Dickkopf-related protein 4 (DKK4), Homo sapiens

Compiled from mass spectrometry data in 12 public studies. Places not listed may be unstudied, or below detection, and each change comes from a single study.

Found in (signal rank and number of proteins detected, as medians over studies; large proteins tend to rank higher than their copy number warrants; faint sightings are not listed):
tear fluid  #370 of 2400 (5 studies, 200 to 1200)
ovarian tumor  #2000 of 6400 (1 study)
tumor  #3600 of 6200 (1 study)
iPSC-derived cardiomyocytes  #5400 of 11000 (1 study)

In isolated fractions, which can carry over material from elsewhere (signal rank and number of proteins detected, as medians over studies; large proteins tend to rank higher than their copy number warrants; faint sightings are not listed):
colorectal cancer organoids, culture medium  #540 of 3700 (1 study)
SW480 cells, culture medium  #460 of 2200 (1 study)

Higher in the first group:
newly synthesized secreted proteins in culture medium of patient-derived colon organoids; microsatellite stable colorectal cancer vs healthy colon: 41x (n=3)
human Ff-I01 iPSCs differentiated into hepatocyte-like cells in 2D culture; day 4 of differentiation vs day 0 iPSCs: 22x (n=2)
human Ff-I01 iPSCs differentiated into hepatocyte-like cells in 2D culture; day 7 of differentiation vs day 0 iPSCs: 17x (n=3)
human Ff-I01 iPSCs differentiated into hepatocyte-like cells in 2D culture; day 9 of differentiation vs day 0 iPSCs: 8.1x (n=3)
human Ff-I01 iPSCs differentiated into hepatocyte-like cells in 2D culture; day 11 of differentiation vs day 0 iPSCs: 7.4x (n=3); this study has 2 more such comparisons